## PAM17, Presequence translocated-associated motor subunit PAM17, mitochondrial, Saccharomyces cerevisiae

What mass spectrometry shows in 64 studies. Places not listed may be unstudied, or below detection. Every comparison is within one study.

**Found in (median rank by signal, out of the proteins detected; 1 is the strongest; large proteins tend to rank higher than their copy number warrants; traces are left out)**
- cultured cells  no. 1500 of 3500 (50 studies, middle half 1200 to 1900)
- colonies  no. 1500 of 2500 (1 study)
- meiotic cells  no. 1600 of 2600 (1 study)

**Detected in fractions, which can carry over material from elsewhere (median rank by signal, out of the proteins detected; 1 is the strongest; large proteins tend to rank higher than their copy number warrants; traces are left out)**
- cultured cells, mitochondria  no. 280 of 2700 (6 studies, 110 to 740)
- cultured cells, nucleus  no. 400 of 3300 (1 study)
- cultured cells, 3,000 g pellet  no. 700 of 3900 (1 study)
- cultured cells, vacuolar membrane  no. 630 of 2600 (1 study)
- cultured cells, carbonate-washed membranes  no. 700 of 2900 (1 study)
- cultured cells, ER membranes, Elo3 immunoisolation  no. 630 of 2100 (1 study)
- cultured cells, ER membranes, Rtn1 immunoisolation  no. 660 of 2300 (1 study)
- cultured cells, 1,000 g pellet  no. 900 of 3900 (1 study)
- cultured cells, insoluble fraction  no. 910 of 3200 (1 study)

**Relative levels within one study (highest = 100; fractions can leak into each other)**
- fractions of cultured cells: ER membranes, Rtn1 immunoisolation 100, carbonate-washed membranes 98, crude membranes 45, whole 29
- fractions of cultured cells: 3,000 g pellet 100, 1,000 g pellet 68, 6,000 g pellet 23

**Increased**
- Saccharomyces cerevisiae chemostat cultures at dilution rate 0.2 per hour | nitrogen limitation (C/N 30) vs carbon limitation | 1.4-fold (n=2)
- Saccharomyces cerevisiae chemostat cultures at dilution rate 0.2 per hour | nitrogen limitation (C/N 50) vs carbon limitation | 1.5-fold (n=2)
- Saccharomyces cerevisiae cells | ethanol vs glucose as carbon source, wild type | 2.3-fold (n=4)
- whole cells of Saccharomyces cerevisiae strain BY4741 | oleate vs glucose as carbon source | 1.8-fold (n=4)

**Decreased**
- Saccharomyces cerevisiae cells | 37 °C for 60 min vs 25 °C, Hsf1-depleted Msn2/4-deleted cells | 2-fold (n=3)
- Saccharomyces cerevisiae cells | Hsf1 depletion with Msn2/Msn4 deletion vs wild type, at 37 °C for 60 min | 2-fold (n=3)
- Saccharomyces cerevisiae anchor-away strain cells | 42 °C for 30 min vs 25 °C, control strain | 1.6-fold (n=3)
- diploid SK1 budding yeast cells | 10 h vs 0 h in sporulation medium | 1.6-fold (n=3)
- clarified lysate of Saccharomyces cerevisiae BY4742 cells from log-phase culture | desiccated and rehydrated soluble fraction vs total lysate | 10-fold (n=3)

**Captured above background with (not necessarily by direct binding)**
- Protein A affinity purifications from Saccharomyces cerevisiae mitochondria | Mic60-PA pull-down vs untagged wild-type control | quantified only in Mic60-PA (n=4)
- Psd1-His containing complexes from mitochondria of Saccharomyces cerevisiae | Psd1-His vs untagged wild type | 27-fold (n=4)
- anti-HA immunoprecipitates from isolated mitochondria of Saccharomyces cerevisiae | Aim11-HA pull-down vs empty vector | quantified only in Aim11-HA (n=2)

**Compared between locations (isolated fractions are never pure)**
- Saccharomyces cerevisiae cells expressing Elo3 bait grown in SCD complete medium | Elo3-isolated ER membranes vs whole cell lysate | 5.5-fold higher (n=3)
- Saccharomyces cerevisiae cells expressing Rtn1 bait grown in SCD complete medium | Rtn1-isolated ER membranes vs whole cell lysate | 5.5-fold higher (n=3)